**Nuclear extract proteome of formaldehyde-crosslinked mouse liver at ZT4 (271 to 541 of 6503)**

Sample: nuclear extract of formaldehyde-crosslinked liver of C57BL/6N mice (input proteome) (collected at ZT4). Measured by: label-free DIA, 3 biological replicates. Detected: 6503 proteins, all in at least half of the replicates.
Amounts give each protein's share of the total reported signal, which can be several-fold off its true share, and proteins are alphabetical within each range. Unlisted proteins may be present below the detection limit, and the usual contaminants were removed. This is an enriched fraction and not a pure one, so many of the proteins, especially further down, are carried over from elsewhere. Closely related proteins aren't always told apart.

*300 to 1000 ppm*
A1cf: known location: nucleus and endoplasmic reticulum; Aass: known location: mitochondrion; Acaca: known location: cytoplasm and cytosol; Acad11: known location: peroxisome and mitochondrion; Acat3; Acly: known location: cytoplasm and cytosol; Acsf2: known location: mitochondrion; Acsl5: known location: mitochondrion and endoplasmic reticulum; Acsm5: known location: mitochondrion; Actn1: known location: cytoplasm and cytoskeleton; Actn4: known location: nucleus and cytoplasm; Adk: known location: nucleus and cytoplasm; Agl; Ahsg: known location: secreted.
Aifm1: known location: mitochondrion and cytoplasm; Ak2: known location: mitochondrion; Akr1c13; Akr1d1: known location: cytoplasm; Aldh7a1: known location: cytoplasm and cytosol; Aldh8a1: known location: cytoplasm; Anxa6: known location: cytoplasm and melanosome; Ap2b1: known location: cell membrane and membrane; Apoa1: known location: secreted; Asgr2: known location: membrane; Atp5f1c: known location: mitochondrion; Atp5mf: known location: mitochondrion; Banf1: known location: nucleus and chromosome; Bckdhb: known location: mitochondrion.
Btf3: known location: cytoplasm and nucleus; C1qbp: known location: mitochondrion and nucleus; Calm3: known location: cytoplasm and cytoskeleton; Capza2; Ccdc47: known location: endoplasmic reticulum and rough endoplasmic reticulum membrane; Cct2: known location: cytoplasm; Cdc42: known location: cell membrane and midbody; Cenpv: known location: chromosome and centromere; Ces1d: known location: endoplasmic reticulum and cytoplasm; Cisd1: known location: mitochondrion; Cisd3: known location: mitochondrion; Clta: known location: cytoplasmic vesicle membrane and membrane; Cltb: known location: cytoplasmic vesicle membrane and membrane; Cnn3.
Cox5b: known location: mitochondrion; Cox6a1: known location: mitochondrion; Cox6c: known location: mitochondrion; Cox7a2: known location: mitochondrion; Cryz: known location: cytoplasm; Csnk2b: known location: nucleus; Ctnna1: known location: cytoplasm and cytoskeleton; Ctnnd1: known location: cell junction and adherens junction; Ctsd: known location: lysosome and melanosome; Cyc1: known location: mitochondrion; Cyp1a2: known location: endoplasmic reticulum and microsome membrane; Cyp27a1: known location: mitochondrion; Cyp2a12: known location: endoplasmic reticulum and microsome membrane; Cyp2b10: known location: endoplasmic reticulum and microsome membrane.
Cyp2b9: known location: endoplasmic reticulum and microsome membrane; Cyp2c38: known location: endoplasmic reticulum and microsome membrane; Cyp2c50: known location: endoplasmic reticulum and microsome membrane; Cyp2c69; Cyp2d10: known location: endoplasmic reticulum and microsome membrane; Cyp2d22; Cyp2f2: known location: endoplasmic reticulum and microsome membrane; Dazap1: known location: cytoplasm and nucleus; Ddost: known location: endoplasmic reticulum; Ddx1: known location: nucleus and cytoplasm; Ddx39b: known location: nucleus and cytoplasm; Decr2: known location: peroxisome; Dhrs4: known location: peroxisome; Dld: known location: mitochondrion and nucleus.
Dmgdh: known location: mitochondrion; Dnaja1: known location: membrane and cytoplasm; Dnajb11: known location: endoplasmic reticulum; Dnpep: known location: cytoplasm; Ebp: known location: endoplasmic reticulum and nucleus; Ech1: known location: mitochondrion and peroxisome; Eef2: known location: cytoplasm and nucleus; Eif4a1: known location: cytoplasm and perinuclear region; Eppk1: known location: cytoplasm and cytoskeleton; Etfdh: known location: mitochondrion; Fabp5: known location: cytoplasm and nucleus; Fah; Fahd1: known location: mitochondrion and cytoplasm; Farsb: known location: cytoplasm.
Fbl: known location: nucleus and nucleolus; Fdps: known location: cytoplasm; Fech: known location: mitochondrion; Fga: known location: secreted; Fgg: known location: secreted; Fh: known location: mitochondrion and cytoplasm; Fkbp3: known location: nucleus; Flnb: known location: cytoplasm and cell cortex; Fmo1: known location: endoplasmic reticulum; Fmo3: known location: microsome membrane and endoplasmic reticulum; Ftcd: known location: cytoplasm and cytoskeleton; Ftl1: known location: cytoplasm and cytoplasmic vesicle; Gamt: known location: cell projection and microvillus; Gbe1.
Gcdh: known location: mitochondrion; Gckr: known location: cytoplasm and nucleus; Gls2: known location: mitochondrion; Gpi: known location: cytoplasm and secreted; Gstk1: known location: mitochondrion; Gulo: known location: microsome membrane and endoplasmic reticulum; H2ac21: known location: nucleus and chromosome; H2bc12: known location: nucleus and chromosome; Hagh: known location: mitochondrion and cytoplasm; Hba-a1; Hibch: known location: mitochondrion; Hmgb2: known location: nucleus and chromosome; Hnrnpa1: known location: nucleus and cytoplasm; Hnrnpf: known location: nucleus and nucleoplasm.
Hnrnpm: known location: nucleus; Hnrnpul2: known location: nucleus; Hpd: known location: cytoplasm and endoplasmic reticulum; Hpgd: known location: cytoplasm; Hsd17b10: known location: mitochondrion; Hsd17b13: known location: lipid droplet and endoplasmic reticulum; Hsd17b2: known location: endoplasmic reticulum; Idh3a: known location: mitochondrion; Immt: known location: mitochondrion; Keg1: known location: cytoplasm and cytoskeleton; Kgd4: known location: mitochondrion; Khdrbs1: known location: nucleus and cytoplasm; Khsrp: known location: nucleus and cytoplasm; Lactb2: known location: mitochondrion.
Lap3: known location: cytoplasm; Ldhd: known location: mitochondrion; Lman1: known location: endoplasmic reticulum and Golgi; Lmnb1: known location: nucleus; Lmnb2: known location: nucleus; Lonp1: known location: mitochondrion; Lypla1: known location: cytoplasm and cell membrane; Magoh/Magohb: known location: nucleus and cytoplasm; Manf: known location: secreted and endoplasmic reticulum; Mat2a; Matr3: known location: nucleus; Mavs: known location: mitochondrion and peroxisome; Mccc1: known location: mitochondrion; Mccc2: known location: mitochondrion.
Mia3: known location: endoplasmic reticulum; Mmut: known location: mitochondrion and cytoplasm; Mogs: known location: endoplasmic reticulum; Mpst: known location: cytoplasm and mitochondrion; Msn: known location: cell membrane and cytoplasm; Mtdh: known location: endoplasmic reticulum and nucleus; Mttp: known location: endoplasmic reticulum and Golgi; Ndrg2: known location: cytoplasm and perinuclear region; Ndufa13: known location: mitochondrion and nucleus; Ndufa2: known location: mitochondrion; Ndufa8: known location: mitochondrion; Ndufab1: known location: mitochondrion; Ndufs4: known location: mitochondrion; Ndufs6: known location: mitochondrion.
Ndufv2: known location: mitochondrion; Nit1: known location: mitochondrion and cytoplasm; Nop2: known location: nucleus and nucleolus; Nudt7: known location: peroxisome; Ogdh: known location: mitochondrion and nucleus; Pa2g4: known location: cytoplasm and nucleus; Park7: known location: cell membrane and cytoplasm; Pcca: known location: mitochondrion; Pccb: known location: mitochondrion; Pdha1: known location: mitochondrion; Pdia4: known location: endoplasmic reticulum and melanosome; Pdia5: known location: endoplasmic reticulum; Pdia6: known location: endoplasmic reticulum and cell membrane; Pebp1: known location: cytoplasm.
Phb2: known location: mitochondrion and cytoplasm; Phyh: known location: peroxisome; Pklr; Plec: known location: cytoplasm and cytoskeleton; Pon1: known location: secreted and extracellular space; Ppa2: known location: mitochondrion; Ppib: known location: endoplasmic reticulum and melanosome; Ppp2r1a: known location: cytoplasm and nucleus; Prdx3: known location: mitochondrion and cytoplasm; Prdx6: known location: cytoplasm and lysosome; Psap: known location: secreted and lysosome; Psmd7; Psme1; Ptbp1: known location: nucleus.
Ptges3: known location: cytoplasm; Pura: known location: nucleus; Qdpr; Rac1: known location: cell membrane and melanosome; Rack1: known location: cell membrane and cytoplasm; Ran: known location: nucleus and cytoplasm; Rbbp4: known location: nucleus and chromosome; Rbmx: known location: nucleus; Rbpms2: known location: cytoplasm and nucleus; Rdx: known location: cell membrane and cytoplasm; Rgn: known location: cytoplasm; Rhoa: known location: cell membrane and cytoplasm; Rnh1: known location: cytoplasm and nucleus; Rpl13: known location: cytoplasm.
Rpl14: known location: cytoplasm; Rpl15: known location: cytoplasm; Rpl19: known location: cytoplasm; Rpl21: known location: cytoplasm and cytosol; Rpl22: known location: cytoplasm; Rpl23: known location: cytoplasm; Rpl24: known location: cytoplasm; Rpl27a: known location: cytoplasm; Rpl36a: known location: cytoplasm; Rpl38: known location: cytoplasm; Rpl4: known location: cytoplasm; Rpl6: known location: cytoplasm and cytosol; Rpl7a: known location: cytoplasm; Rpl8: known location: cytoplasm.
Rpl9: known location: cytoplasm; Rpn2: known location: endoplasmic reticulum; Rps11: known location: cytoplasm and nucleus; Rps15a: known location: cytoplasm and nucleus; Rps23: known location: cytoplasm and cytosol; Rps27: known location: cytoplasm and nucleus; Rps8: known location: cytoplasm and membrane; Rpsa: known location: cell membrane and cytoplasm; S100a9: known location: secreted and cytoplasm; Sdha: known location: mitochondrion; Sdhb: known location: mitochondrion; Sds: known location: cytoplasm; Sec31a: known location: cytoplasm and cytoplasmic vesicle; Sephs2.
Shmt2: known location: mitochondrion and cytoplasm; Slc27a5: known location: endoplasmic reticulum and microsome; Snip1: known location: nucleus; Snrpd2: known location: cytoplasm and cytosol; Sod1: known location: cytoplasm and nucleus; Sptbn1: known location: cytoplasm and cytoskeleton; Sptbn2; Srrm2: known location: nucleus; Srsf1: known location: cytoplasm and nucleus; Srsf5: known location: nucleus; Srsf6: known location: nucleus; Stip1: known location: cytoplasm and nucleus; Sucla2: known location: mitochondrion; Suclg2: known location: mitochondrion.
Syncrip: known location: nucleus and nucleoplasm; Tardbp: known location: nucleus and cytoplasm; Tecr: known location: endoplasmic reticulum; Timm8a1: known location: mitochondrion; Tkt; Tmed10: known location: endoplasmic reticulum and Golgi; Tmpo: known location: nucleus and chromosome; Tpi1: known location: cytoplasm; Tpm1: known location: cytoplasm and cytoskeleton; Tpp1: known location: lysosome and melanosome; Tra2b: known location: nucleus; Ttc36; Txn: known location: nucleus and cytoplasm; Txn2: known location: mitochondrion.
U2af1: known location: nucleus; Ugp2: known location: cytoplasm; Ugt1a6: known location: microsome and endoplasmic reticulum; Ugt2a3: known location: membrane; Ugt2b17: known location: endoplasmic reticulum; Ugt2b34; Uqcrc1: known location: mitochondrion; Uqcrfs1: known location: mitochondrion; Uqcrq: known location: mitochondrion; Uso1: known location: cytoplasm and cytosol; Vapb: known location: endoplasmic reticulum; Vars1; Vcan: known location: secreted and extracellular space; Vcl: known location: cell membrane and cell junction.
Vcp: known location: cytoplasm and cytosol; Vim: known location: cytoplasm and cytoskeleton; Vwa8: known location: mitochondrion; Wasl: known location: cytoplasm and cytoskeleton; Ybx1: known location: cytoplasm and nucleus.